## LD45195p (Non2) in Drosophila melanogaster

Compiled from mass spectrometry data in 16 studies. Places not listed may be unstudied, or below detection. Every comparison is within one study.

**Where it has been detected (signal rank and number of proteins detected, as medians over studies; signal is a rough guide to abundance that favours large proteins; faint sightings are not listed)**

  head: no. 620 of 5300 (3 studies, 440 to 1000)
  S2R+ cells: no. 640 of 4200 (1 study)
  testis: no. 900 of 5700 (1 study)
  prepupa: no. 1000 of 6900 (1 study)
  S2 cells (Drosophila melanogaster with Cricket paralysis virus): no. 480 of 1400 (1 study)
  S2 cells: no. 510 of 1400 (1 study)
  whole body: no. 980 of 4300 (2 studies, 720 to 1200)
  embryo: no. 620 of 1600 (1 study)
  larva: no. 1500 of 5100 (2 studies, 1000 to 2000)
  flight muscle: no. 1500 of 2200 (1 study)

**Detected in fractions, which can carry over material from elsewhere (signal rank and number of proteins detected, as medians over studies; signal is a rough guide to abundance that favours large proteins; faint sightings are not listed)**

  L2-4 cells, final pellet: no. 100 of 3300 (1 study)
  brain, mitochondria: no. 310 of 2000 (1 study)
  embryo, nucleus: no. 610 of 3600 (1 study)
  L2-4 cells, cytoplasm: no. 680 of 3300 (1 study)
  L2-4 cells, chromatin: no. 720 of 3400 (1 study)
  L2-4 cells, soluble nuclear extract: no. 820 of 3800 (1 study)
  L2-4 cells, membranes: no. 1000 of 3900 (1 study)

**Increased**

  salm knockdown vs wild type, in indirect flight muscles of adult Drosophila melanogaster: 1.5× (n=2)

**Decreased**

  POLγ exonuclease-deficient mtDNA mutator vs tamas wild-type control, in fat body of third instar Drosophila melanogaster larvae: 2× (n=4)
  heterozygous dilp1 mutation vs mtDNA mutator alone, in whole third instar Drosophila melanogaster larvae: 1.7× (n=4)

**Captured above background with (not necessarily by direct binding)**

  Flag-Blanks pull-down vs untagged parental cells, in anti-FLAG pull-downs from Drosophila melanogaster S2 cells: quantified only in Flag-Blanks (n=3)

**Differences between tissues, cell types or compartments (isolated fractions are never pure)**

  jump muscle vs flight muscle, in Drosophila melanogaster: 1.6× higher (n=2)